OFD1 (Centriole and centriolar satellite protein OFD1), Homo sapiens

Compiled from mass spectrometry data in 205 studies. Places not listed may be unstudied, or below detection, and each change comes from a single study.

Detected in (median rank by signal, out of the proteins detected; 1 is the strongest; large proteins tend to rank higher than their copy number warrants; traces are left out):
* hCMEC/D3 cells  rank 350 of 3200 (1 study)
* fibroblasts  rank 800 of 4700 (3 studies, 760 to 2700)
* T-REx-293 cells  rank 1500 of 8900 (1 study)
* BT-549 cells  rank 1800 of 7500 (1 study)
* osteosarcoma cells  rank 1800 of 7100 (1 study)
* AGS cells  rank 1600 of 5200 (2 studies, 1600 to 1700)
* giant cell tumor of bone cells  rank 1900 of 7000 (1 study)
* 1321N1 cells  rank 2400 of 11000 (1 study)
* cancer cell lines  rank 2100 of 7300 (1 study)
* pancreas  rank 2000 of 6200 (1 study)
* bone marrow mesenchymal stem cells  rank 2000 of 5500 (2 studies)
* osteoblasts  rank 2200 of 7100 (1 study)
* HAP1 cells  rank 2600 of 8600 (3 studies, 1900 to 4900)
* SEM cells  rank 2600 of 8100 (1 study)
* RS4;11 cells  rank 2300 of 5800 (1 study)
* A549-ACE2 cells (Homo sapiens with Severe acute respiratory syndrome coronavirus 2)  rank 2400 of 6000 (2 studies, 1200 to 3500)
* valve interstitial cells  rank 2700 of 7600 (1 study)
* SD-1 cells  rank 2400 of 5700 (1 study)
* nasal epithelium ALI culture  rank 2100 of 4300 (1 study)
* OCI-Ly1 cells  rank 2800 of 7900 (1 study)
* PNT1A cells  rank 2400 of 5300 (1 study)
* 22Rv1 cells  rank 2800 of 7300 (1 study)
* KG-1 cells  rank 2500 of 6000 (1 study)
* nasal epithelium ALI culture (Homo sapiens with Severe acute respiratory syndrome coronavirus 2)  rank 2200 of 4300 (1 study)
* RC-K8 cells  rank 2900 of 7800 (1 study)
* HaCaT cells (Homo sapiens with Human alphaherpesvirus 1)  rank 2500 of 5800 (1 study)
* MM.1S cells  rank 3200 of 8300 (1 study)
* K029A cells  rank 2900 of 6300 (1 study)
* hepatocyte spheroids  rank 2100 of 3200 (1 study)
* KBM-7 cells  rank 3200 of 7500 (1 study)
* induced pluripotent stem cells  rank 3300 of 7800 (7 studies, 2700 to 5000)
* brain microvascular endothelial cells  rank 2400 of 4100 (1 study)
* dental pulp stem cells  rank 2500 of 4400 (1 study)
* LPS141 cells  rank 3100 of 6600 (1 study)
* HaCaT cells  rank 3500 of 8400 (3 studies, 2400 to 5600)
* BT-474 cells  rank 3500 of 8000 (2 studies, 1200 to 5800)
* OCI-AML2 cells  rank 3000 of 6100 (1 study)
* RKO cells  rank 3300 of 7000 (1 study)
* SK-MEL-28 cells  rank 4100 of 11000 (1 study)
* high-grade glioma  rank 2700 of 4600 (1 study)
* colorectal cancer organoids  rank 3300 of 6200 (1 study)
* KYSE-270 cells  rank 3800 of 8300 (1 study)
* HepG2 cells  rank 3600 of 7500 (4 studies, 3000 to 4900)
* SK-MEL-2 cells  rank 3400 of 6600 (1 study)
* embryoid bodies  rank 3700 of 7200 (1 study)
* MM6 cells  rank 3300 of 5900 (1 study)
* Flp-In T-REx 293 cells  rank 4000 of 8300 (1 study)
* EOL-1 cells  rank 3300 of 5900 (1 study)
* THP-1 cells (Homo sapiens with Semliki Forest virus)  rank 3100 of 4900 (1 study)
* THP-1 macrophages  rank 3700 of 7100 (1 study)
* U-937 cells  rank 3400 of 5800 (1 study)
* MCF7 cells  rank 4100 of 8600 (1 study)
* A549-ACE2 cells  rank 3500 of 6300 (1 study)
* PL-21 cells  rank 3400 of 5700 (1 study)
* A2780 cells  rank 3800 of 7300 (1 study)
* NALM-6 cells  rank 4100 of 8100 (1 study)
* A549 cells  rank 3800 of 6900 (9 studies, middle half 3500 to 5300)
* embryonic stem cells  rank 4300 of 9000 (3 studies, 4000 to 6500)
* iPSC-derived midbrain progenitor cells  rank 3700 of 6700 (1 study)
* K562 cells  rank 3900 of 7500 (8 studies, middle half 3300 to 4300)
* GP2d cells  rank 3800 of 6700 (1 study)
* prostate cancer cells  rank 4200 of 8400 (2 studies, 3500 to 4900)
* MDA-MB-468 cells  rank 4800 of 11000 (1 study)
* A549 cells (Homo sapiens with Simian adenovirus Y25 with Severe acute respiratory syndrome coronavirus 2)  rank 3700 of 6400 (1 study)
* HEK293 cells  rank 4100 of 7700 (15 studies, middle half 3800 to 4900)
* BT-20 cells  rank 4200 of 8100 (1 study)
* HEK293T cells  rank 4000 of 7300 (9 studies, middle half 3000 to 5000)
* SW1990 cells  rank 3900 of 7000 (1 study)
* THP-1 macrophages (Homo sapiens with Vaccinia virus)  rank 4000 of 7200 (1 study)
* Panc 10.05 cells  rank 3500 of 5500 (1 study)
* SU.86.86 cells  rank 4200 of 7900 (1 study)
* cultured breast cell line  rank 4000 of 6900 (1 study)
* Calu-3 cells (Homo sapiens with Severe acute respiratory syndrome coronavirus 2)  rank 4200 of 7400 (1 study)
* Flp-In 293 cells  rank 4200 of 7700 (1 study)
* A375 cells  rank 4500 of 8500 (2 studies, 3600 to 5300)
* peripheral blood leukemia cells  rank 3600 of 5600 (1 study)
* LM3 cells  rank 3500 of 5300 (1 study)
* T-ALL cells  rank 4200 of 7500 (1 study)
* HT-1080 cells  rank 4400 of 8200 (3 studies, 550 to 4800)
* THP-1 cells  rank 3800 of 5900 (3 studies, 1900 to 4000)
* urothelial cells  rank 4300 of 7500 (1 study)
* HCT116 cells  rank 4100 of 6700 (5 studies, 3800 to 5200)
* urothelial cells (Homo sapiens with BK polyomavirus)  rank 4300 of 7500 (1 study)
* PANC-1 cells  rank 4200 of 7200 (2 studies, 3800 to 4700)
* BJ-5ta cells  rank 4000 of 6400 (1 study)
* MIA PaCa-2 cells  rank 4000 of 6500 (2 studies, 4000 to 4100)
* HEK293 Flp-In cells  rank 4600 of 8400 (1 study)
* mesenchymal stem cells  rank 4200 of 6900 (2 studies, 3200 to 5300)
* renal proximal tubular epithelial cells  rank 4400 of 7500 (1 study)
* renal proximal tubular epithelial cells (Homo sapiens with BK polyomavirus)  rank 4400 of 7500 (1 study)
* LS1034 cells  rank 4600 of 7900 (1 study)
* hTERT RPE-1 cells  rank 4600 of 7800 (2 studies, 4500 to 4700)
* SUM159PT cells  rank 4400 of 7200 (1 study)
* COR-L24 cells  rank 4800 of 8500 (1 study)
* TEX cells  rank 4300 of 6800 (1 study)
* NB4 cells  rank 4000 of 6000 (1 study)
* H460 cells  rank 4300 of 6500 (1 study)
* U2OS cells  rank 4800 of 8000 (5 studies, 2800 to 6900)
* foreskin fibroblasts  rank 4700 of 7200 (1 study)
* SH-SY5Y cells  rank 5300 of 9400 (3 studies, 3600 to 5900)
* iPSC-derived microglia  rank 4400 of 6500 (1 study)
* Mast97 cells  rank 5200 of 8700 (1 study)
* SNU-423 cells  rank 4500 of 6600 (1 study)
* LM2 cells  rank 4800 of 7400 (1 study)
* A549 cells (Homo sapiens with Influenza A virus)  rank 5200 of 8800 (2 studies, 4200 to 6300)
* N/TERT-1 keratinocytes  rank 4600 of 6900 (1 study)
* GAMG cells  rank 4600 of 6600 (1 study)
* JJN-3 cells  rank 5200 of 8400 (1 study)
* MV4-11 cells  rank 5100 of 8100 (2 studies, 4300 to 5800)
* TIG-3 cells  rank 4600 of 6700 (1 study)
* LS180 cells  rank 5900 of 11000 (1 study)
* HMC3 cells  rank 5200 of 8200 (1 study)
* DLD-1 cells  rank 5200 of 8100 (2 studies, 4500 to 5900)
* D283 Med cells  rank 5600 of 9600 (1 study)
* CD4+ T cells  rank 5000 of 7700 (1 study)
* NCI-H1568 cells  rank 4800 of 7200 (1 study)
* IMR-90 cells  rank 5300 of 8500 (1 study)
* SW620 cells  rank 5100 of 7900 (1 study)
* fibroblasts (Homo sapiens with Murine respirovirus)  rank 5000 of 7300 (1 study)
* HT-29 cells  rank 5100 of 7500 (3 studies, 3600 to 6800)
* NCI-H929 cells  rank 5600 of 8500 (1 study)
* SW480 cells  rank 5600 of 8500 (2 studies, 5200 to 5900)
* lymphoma cell lines  rank 5800 of 9100 (1 study)
* MDA-MB-231 cells  rank 5300 of 7700 (3 studies, 2000 to 6500)
* kidney tubular epithelial cells  rank 6200 of 9200 (1 study)
* iPSC-derived cardiomyocytes  rank 7400 of 11000 (1 study)

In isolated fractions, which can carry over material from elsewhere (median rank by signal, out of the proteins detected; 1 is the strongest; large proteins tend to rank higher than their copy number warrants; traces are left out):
* KE-37 cells, centrosomes  rank 200 of 3000 (1 study)
* U2OS cells, SDS-insoluble fraction  rank 210 of 1000 (1 study)
* U2OS cells, microtubule-enriched residue  rank 520 of 2800 (1 study)
* HEK293T cells, microsomes  rank 880 of 5600 (1 study)

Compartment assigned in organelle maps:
* centrosome  HEK293 cells
* cytosol  SGBS adipocytes

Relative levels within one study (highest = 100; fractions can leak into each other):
* HCC1937 cells 100, BT-549 cells 91, HCC1954 cells 76, HCC1187 cells 74, down to HCC1569 cells 50
* HCC1937 cells 100, BT-549 cells 75, MDA-MB-231 cells 71, MDA-MB-468 cells 69, down to HCC2157 cells 45
* induced pluripotent stem cells 100, embryoid bodies 84, foreskin fibroblasts 54
* KG-1 cells 100, RS4;11 cells 86, SD-1 cells 80, OCI-AML2 cells 52, down to OCI-AML3 cells 33
* HEK293T cells 100, RPE1 cells 99, HCT116 cells 74, U2OS cells 56
* fractions of HEK293T cells: microsomes 100, REEP5-positive ER membrane vesicles 71, whole 49
* fractions of HEK293T cells: microsomes 100, SEC61b-positive ER membrane vesicles 36, whole 31

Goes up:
* human A673 Ewing sarcoma cells with doxycycline-inducible EWSR1-FLI1 shRNA; doxycycline-induced EWSR1-FLI1 knockdown vs untreated: 2.4-fold (n=3)
* primary B cells isolated from human peripheral blood and cultured; EBV infection (2 days) vs uninfected: 1.3-fold (n=3)
* human HEK293 cells; FLAG-UPF3A overexpression vs wild type: quantified only in UPF3A overexpression (n=4)
* human HEK293T cells; MLN4924 (2 µM, 24 h) vs DMSO: 1.6-fold (n=3)
* human HFFF-TERT fibroblasts; MG132 (from 2 h after infection) vs no MG132, in vaccinia virus infection at 12 h: 1.6-fold (n=3)
* NP-40-soluble fraction of human IMR90 lung fibroblasts; replicative senescent vs proliferative: quantified only in Senescent (n=4)
* human induced pluripotent stem cells 201B7 vs human dermal fibroblasts HDF1388 in culture; iPSC 201B7 vs parental dermal fibroblasts: 7.8-fold (n=3)
* human K029A melanoma cells; chronic BRAF-inhibitor resistant vs parental, both DMSO-treated: 1.5-fold (n=3)
* lysosomes isolated by Lyso-IP from human K562 CRISPRi cells (total lysosomal extract); ATP6V1E1 knockdown vs non-targeting control: 1.8-fold (n=3)
* in vitro differentiated human SGBS adipocytes; 10 µM TCBPS vs DMSO (4 days): 3.3-fold (n=4)

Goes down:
* 10-week cortical organoids differentiated from human induced pluripotent stem cells vs human induced pluripotent stem cells (UCLiOO017-A-1 line); cortical organoids (IDMA medium) vs undifferentiated iPSCs: quantified only in iPSC (n=3)
* human HCC827 lung adenocarcinoma cells; gefitinib-resistant HCC827/GR vs parental HCC827: 1.7-fold (n=3)
* human HCT-116 colon cancer cells; CB039 (24 h) vs DMSO: 1.5-fold (n=4)
* human HEK293 cells; BI03058451 (1 µM, 24 h) vs DMSO: 1.4-fold (n=3)
* human HEK293 cells; cycloheximide (100 µg/ml, 24 h) vs DMSO: 1.4-fold (n=3)
* human HEK293 cells; CC-885 (1 µM, 24 h) vs DMSO: 1.4-fold (n=3)
* human HEK293T cells; chronic heat stress 39 °C for 1 day vs 37 °C, Hsp90β knockout: 2.6-fold (n=3)
* human HEK293T cells; DMAC1 knockout vs wild type: 2.6-fold (n=3)
* human HEK293T cells; FOXRED1 knockout vs wild type: 3.1-fold (n=3)
* human HEK293T cells; NDUFA8 knockout vs wild type: 2.7-fold (n=3)
* human HEK293T cells; NDUFAF4 knockout vs wild type: 1.8-fold (n=3)
* human HEK293T cells; NDUFB10 knockout vs wild type: 1.6-fold (n=3)
* human HEK293T cells; cysteine-free medium vs complete medium (24 h): 1.8-fold (n=4)
* H9 human embryonic stem cells differentiating into induced neurons by NGN2 induction; day 1 vs day 0 of neuronal differentiation: 1.4-fold (n=2)
* H9 human embryonic stem cells differentiating into induced neurons by NGN2 induction; day 2 vs day 0 of neuronal differentiation: 2.5-fold (n=2)
* H9 human embryonic stem cells differentiating into induced neurons by NGN2 induction; day 4 vs day 0 of neuronal differentiation: 1.9-fold (n=2)
* H9 human embryonic stem cells differentiating into induced neurons by NGN2 induction; day 6 vs day 0 of neuronal differentiation: 2.1-fold (n=2); this study has 3 more such comparisons
* human iPSC-derived cells carrying doxycycline-inducible NGN2, cultured feeder-free; day 7 of neuronal induction vs undifferentiated iPSCs: quantified only in iPSC (n=3)
* human iPSC-derived cells carrying doxycycline-inducible NGN2, cultured feeder-free; day 14 of neuronal induction vs undifferentiated iPSCs: 4.7-fold (n=3)
* human induced pluripotent stem cells differentiated into keratinocytes in culture; day 17 of differentiation vs day 0: 2.1-fold (n=5)
* human KOLF2.1J iPSCs differentiated into neurons in culture; day 3 of neuronal differentiation vs undifferentiated iPSCs: 2.5-fold (n=5)
* human KOLF2.1J iPSCs differentiated into neurons in culture; day 7 of neuronal differentiation vs undifferentiated iPSCs: 3.8-fold (n=5)
* human KOLF2.1J iPSCs differentiated into neurons in culture; day 10 of neuronal differentiation vs undifferentiated iPSCs: 4.6-fold (n=5)
* human KOLF2.1J iPSCs differentiated into neurons in culture; day 14 of neuronal differentiation vs undifferentiated iPSCs: 36-fold (n=5); this study has 2 more such comparisons
* human Ff-I01 iPSCs differentiated into hepatocyte-like cells in 2D culture; day 4 of differentiation vs day 0 iPSCs: 1.8-fold (n=2)
* human Ff-I01 iPSCs differentiated into hepatocyte-like cells in 2D culture; day 9 of differentiation vs day 0 iPSCs: 1.6-fold (n=3)
* human Ff-I01 iPSCs differentiated into hepatocyte-like cells in 2D culture; day 11 of differentiation vs day 0 iPSCs: 2-fold (n=3)
* human Ff-I01 iPSCs differentiated into hepatocyte-like cells in 2D culture; day 13 of differentiation vs day 0 iPSCs: 2.2-fold (n=3); this study has 2 more such comparisons
* human MCF7 breast cancer cells; tamoxifen-resistant (TAMR) vs parental, both serum-starved and unstimulated: 1.7-fold (n=3)
* human MDA-MB-231 breast cancer cells; WEHI-092 (6 h) vs DMSO: 1.6-fold (n=5)
* human MM.1S multiple myeloma cells; E14 (1 µM, 18 h) vs DMSO: 1.6-fold (n=4)
* human PANC-1 pancreatic cancer cells; RMC-7977 (168 h) vs DMSO: 1.6-fold (n=3)
* human PaTu-8988T pancreatic cancer cells; 5 uM brequinar (24 h) vs DMSO: 2.5-fold (n=3)
* human PC3 cells; compound T (48 h) vs DMSO: 2-fold (n=3)
* human PSN1 pancreatic cancer cells; JNJ-64619178 plus indisulam (96 h) vs DMSO: 1.5-fold (n=8)
* human ReNcell neural stem cells differentiated into neurons; day 3 vs day 0 of neuronal induction, 2D culture: 1.9-fold (n=2)
* human ReNcell neural stem cells differentiated into neurons; day 8 vs day 0 of neuronal induction, 2D culture: 1.8-fold (n=2)
* human ReNcell neural stem cells differentiated into neurons; day 18 vs day 0 of neuronal induction, 2D culture: 2-fold (n=2)
* human THP-1 cells; Semliki Forest virus infection vs mock: 2.8-fold (n=4)
* PMA-differentiated human THP-1 macrophages; MVA infection (12 h) vs mock-infected (12 h): 1.5-fold (n=2)
* PMA-differentiated human THP-1 macrophages; MVA infection with cytosine arabinoside (12 h) vs mock-infected (12 h): 1.4-fold (n=2)

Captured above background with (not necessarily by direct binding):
* StcE E447D mucin pull-downs from human Capan-2 pancreatic cancer cell lysate vs human Capan-2 pancreatic cancer cell lysate; StcE E447D pull-down vs unenriched lysate: 1800-fold (n=3)
* streptavidin pull-downs of biotinylated proteins from human cells with doxycycline-inducible TurboID fusions; RAF1 catalytic domain-TurboID vs GFP-TurboID, both amino acid starved for 30 min: 2.1-fold (n=3)
* streptavidin pull-downs of BioID-labelled proteins from human Flp-In T-REx 293 cells; PIH1D1 BioID vs EGFP BioID, with FBS: 2.1-fold (n=3)
* GFP-Trap pull-downs from doxycycline-induced human Flp-In T-REx 293 cells; GFP-FIP200 pull-down vs GFP alone, complete medium: 3-fold (n=3)
* streptavidin pull-downs of biotinylated proteins from human HEK293 (Flp-In T-REx) cells expressing PSMA4-miniTurbo vs streptavidin pull-downs of biotinylated proteins from human HEK293 (Flp-In T-REx) cells expressing miniTurbo alone; PSMA4-miniTurbo pull-down vs miniTurbo-only control pull-down, both untreated: 2.3-fold (n=4)
* anti-HA pull-downs from human HEK293T cells; HA-GABARAP-L2 WT pull-down vs HA-only control: quantified only in GABARAP-L2 WT (n=3)
* anti-HA pull-downs from human HEK293T cells; HA-GABARAP-L2 S87/88A pull-down vs HA-only control: quantified only in S87/88A (n=3)
* streptavidin pull-downs from human HEK293T cells transiently expressing BirA* fusion proteins; BirA*-LSD1 pull-down vs BirA*-NLS: quantified only in LSD1 bait (n=3)
* streptavidin pull-downs from human HEK293T cells transiently expressing BirA* fusion proteins; BirA*-PHF21A pull-down vs BirA*-NLS: quantified only in PHF21A bait (n=3)
* human 293T cells; organic solvent extraction followed by Ti4+-IMAC capture vs total cell lysate: quantified only in Ti4+-IMAC capture (n=3)
* streptavidin pull-downs from human HEK293T (Flp-In T-REx 293) cells with tetracycline-induced expression of the biotin ligase BirA*, grown with biotin; PSMC2-BirA* pull-down vs BirA* alone: 8.4-fold (n=4)
* BioID1 streptavidin pull-downs from human HEK293T cells; BioID1-LRRK2 pull-down vs BioID1 tag alone: 7.3-fold (n=8)
* miniTurbo streptavidin pull-downs from human HEK293T cells; miniTurbo-LRRK2 pull-down vs miniTurbo tag alone: 4.6-fold (n=8)
* anti-p53 (DO1) RIME pull-downs from nuclei of human HepG2 cells; p53 pull-down vs IgG control, in starvation medium: 7.6-fold (n=3)
* StcE E447D mucin pull-downs from human K562 leukemia cell lysate vs human K562 leukemia cell lysate; StcE E447D pull-down vs unenriched lysate: 250-fold (n=3)
* anti-MFN2 immunoprecipitations from human MShef11 embryonic stem cells vs anti-IgG control immunoprecipitations from human MShef11 embryonic stem cells; MFN2 pull-down vs IgG control pull-down, in wild-type cells: quantified only in WT MFN2 IP (n=3)
* APEX2 proximity-labelling streptavidin pull-downs from human U2OS Flp-In T-REx cells expressing mitochondria-anchored FRB-FIS1; APEX2-ULK1-K46I vs APEX2 alone, both tethered to mitochondria: 3.5-fold (n=3)

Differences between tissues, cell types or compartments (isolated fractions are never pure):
* laser-microdissected epithelial cells from human fallopian tube lesions and high-grade serous carcinoma; FOXJ1-positive vs FOXJ1-negative epithelium: 1.7-fold higher (n=25)
* Homo sapiens; fibroblasts vs iPSCs: 1.8-fold lower (n=3)
* Homo sapiens; foreskin fibroblasts vs HS980 embryonic stem cells: 1.4-fold lower (n=3)
* human HEK293T cells expressing cleavable epitope-tagged REEP5; microsomes vs cell lysate: 1.9-fold higher (n=3)
* human HEK293T cells expressing cleavable epitope-tagged SEC61b; microsomes vs cell lysate: 3-fold higher (n=3)

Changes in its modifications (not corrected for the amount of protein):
* S663 phosphorylation (O75665): FACS-sorted erythroid cells from in vitro differentiation of human CD34+ hematopoietic stem and progenitor cells; orthochromatic stage vs polychromatophilic stage: 3.1-fold lower (n=4)
* S663 phosphorylation (O75665): human HaCaT cells; 10% serum (10 min) vs untreated: 1.9-fold lower (n=4)
* S669 phosphorylation (O75665): FACS-sorted erythroid cells from in vitro differentiation of human CD34+ hematopoietic stem and progenitor cells; orthochromatic stage vs polychromatophilic stage: 2.5-fold lower (n=4)
* S669 phosphorylation (O75665): human HaCaT cells; 10% serum (10 min) vs untreated: 1.9-fold lower (n=4)
* S669 phosphorylation (O75665): human OVCAR5 ovarian cancer cells; cisplatin for 24 h vs untreated, V5 control cells: 1.8-fold lower (n=4)
* S669 phosphorylation (O75665): human OVCAR5 ovarian cancer cells; cisplatin for 24 h vs untreated, V5-CT45 cells: 1.6-fold lower (n=4)
* S686 phosphorylation (O75665): human D425 medulloblastoma cells; Prostetin (250 nM, 1 h) vs DMSO, both stimulated with bFGF: 1.5-fold higher (n=3)
* S686 phosphorylation (O75665): human NCI-H358 lung cancer cells; MRTX1257 (24 h) vs DMSO: 1.8-fold lower (n=4)
* S686 phosphorylation (O75665): human MIA PaCa-2 pancreatic cancer cells; MRTX1257 (24 h) vs DMSO: 2.3-fold lower (n=4)
* S686 phosphorylation (O75665): human pancreatic ductal adenocarcinoma cells; copanlisib (24 h) vs vehicle control (24 h): 2.5-fold lower (n=3)
* S686 phosphorylation (O75665): human pancreatic ductal adenocarcinoma cells; copanlisib plus subasumstat (24 h) vs vehicle control (24 h): 2.1-fold lower (n=3)
* S686 phosphorylation (O75665): human RPE1 epithelial cells; DYRK1B-SFB overexpression (doxycycline, 36 h) vs DYRK1B control line: 2.4-fold lower (n=2)
* S686 phosphorylation (O75665): human pluripotent stem cells differentiating into cerebral organoids; 4 days vs 0 min of differentiation: 1.3-fold lower (n=4)
* S686 phosphorylation (O75665): human pluripotent stem cells differentiating into cerebral organoids; 8 days vs 0 min of differentiation: 1.6-fold lower (n=4)
* S686 phosphorylation (O75665): human SW837 colorectal cancer cells; MRTX1257 (24 h) vs DMSO: 1.6-fold lower (n=4)
* S686 phosphorylation (O75665): human SW837 colorectal cancer cells; MRTX1257 (72 h) vs DMSO: 1.5-fold lower (n=4)
* S720 phosphorylation (O75665): human BT-474 cells; 10% serum (10 min) vs untreated: 1.7-fold lower (n=4)
* S720 phosphorylation (O75665): human pancreatic ductal adenocarcinoma cells; copanlisib plus subasumstat (24 h) vs vehicle control (24 h): 1.6-fold lower (n=3)
* S735 phosphorylation (O75665): human cardiac myocytes (HCM) in culture; 10% serum (10 min) vs untreated: 1.7-fold lower (n=4)
* S735 phosphorylation (O75665): human hepatocellular carcinoma cells, phosphopeptide-enriched; glucagon vs vehicle: 26-fold higher (n=4)
* S735 phosphorylation (O75665): human MM.1S multiple myeloma cells; z-VAD-FMK added to carfilzomib vs carfilzomib alone: 2.6-fold higher (n=3)
* S735 phosphorylation (O75665): human OVCAR5 ovarian cancer cells; cisplatin for 24 h vs untreated, V5 control cells: quantified only in V5 cisplatin 24h (n=4)
* S735 phosphorylation (O75665): human OVCAR5 ovarian cancer cells; cisplatin for 24 h vs untreated, V5-CT45 cells: quantified only in CT45 cisplatin 24h (n=4)
* S735 phosphorylation (O75665): human RPE-1 retinal pigment epithelial cells; kinase-dead DYRK1A(K188R)-SFB vs wild-type DYRK1A-SFB overexpression: 1.4-fold higher (n=4)
* S736 phosphorylation (O75665): human PANC-1 pancreatic carcinoma cells; vvDD-IL2 vaccinia virus infection vs mock: 1.5-fold lower (n=4)
* S762 phosphorylation (O75665): human cardiac myocytes (HCM) in culture; 10% serum (10 min) vs untreated: 2.3-fold lower (n=4)
* S762 phosphorylation (O75665): human DLD-1 cells; 10% serum (10 min) vs untreated: 2-fold lower (n=4)
* S762 phosphorylation (O75665): human HaCaT cells; 10% serum (10 min) vs untreated: 2.3-fold lower (n=4)
* S762 phosphorylation (O75665): human RPE1 epithelial cells; DYRK1B-SFB overexpression (doxycycline, 36 h) vs DYRK1B control line: 1.5-fold higher (n=2)
* S774 phosphorylation (O75665): human BT-474 cells; 10% serum (10 min) vs untreated: 1.6-fold higher (n=4)
* S774 phosphorylation (O75665): human cardiac myocytes (HCM) in culture; 10% serum (10 min) vs untreated: 2.1-fold higher (n=4)
* S774 phosphorylation (O75665): human HaCaT cells; 10% serum (10 min) vs untreated: 2.2-fold higher (n=4)
* S774 phosphorylation (O75665): human ML-1 cells; 10% serum (10 min) vs untreated: 2.5-fold higher (n=4)
* S774 phosphorylation (O75665): human skin-derived mast cells cultured from skin; SCF (8 min) vs untreated: 2.3-fold higher (n=3)
* S774 phosphorylation (O75665): human skin-derived mast cells cultured from skin; SCF (30 min) vs untreated: 2.6-fold higher (n=3)
* S774 phosphorylation (O75665): human skin-derived mast cells cultured from foreskin tissue; SCF (8 min) vs untreated: 2.3-fold higher (n=3)
* S774 phosphorylation (O75665): human skin-derived mast cells cultured from foreskin tissue; SCF (30 min) vs untreated: 2.6-fold higher (n=3)
* S788 phosphorylation (O75665): human MIA PaCa-2 cells; 10% serum (10 min) vs untreated: 4.3-fold lower (n=4)
* S789 phosphorylation (O75665): human OVCAR5 ovarian cancer cells; cisplatin for 24 h vs untreated, V5 control cells: 1.5-fold lower (n=4)
* S811 phosphorylation (O75665): human pluripotent stem cells differentiating into cerebral organoids; 4 days vs 0 min of differentiation: 1.5-fold lower (n=4)
* S844 phosphorylation (O75665): human ML-1 cells; 10% serum (10 min) vs untreated: 39-fold lower (n=4)
* S850 phosphorylation (O75665): human cardiac myocytes (HCM) in culture; 10% serum (10 min) vs untreated: 7.7-fold lower (n=4)
* S899 phosphorylation (O75665): human cardiac myocytes (HCM) in culture; 10% serum (10 min) vs untreated: 2.7-fold lower (n=4)
* S899 phosphorylation (O75665): human HaCaT cells; 10% serum (10 min) vs untreated: 2.1-fold higher (n=4)
* S899 phosphorylation (O75665): human pluripotent stem cells differentiating into cerebral organoids; 8 days vs 0 min of differentiation: 1.5-fold higher (n=4)
* S951 phosphorylation (O75665): human OVCAR5 ovarian cancer cells; cisplatin for 24 h vs untreated, V5 control cells: 2.7-fold lower (n=4)
* S954 phosphorylation (O75665): human RPE-1 retinal pigment epithelial cells; DYRK1A(WT)-SFB overexpression vs parental: 1.7-fold higher (n=4)
* S954 phosphorylation (O75665): human RPE-1 retinal pigment epithelial cells; kinase-dead DYRK1A(K188R)-SFB vs wild-type DYRK1A-SFB overexpression: 1.6-fold lower (n=4)
* T706 phosphorylation (O75665): human SU-DHL-4 cells; additional 10% serum (10 min) vs untreated: 42-fold higher (n=4)
* Y353 phosphorylation (O75665): human DLD-1 cells; 10% serum (10 min) vs untreated: 3.5-fold higher (n=4)
* Y916 tyrosine phosphorylation (O75665): human TMD8 B-cell lymphoma cells expressing analog-sensitive CSK-T266G; 3-IB-PP1 (120 min) vs DMSO: 2.1-fold higher (n=2)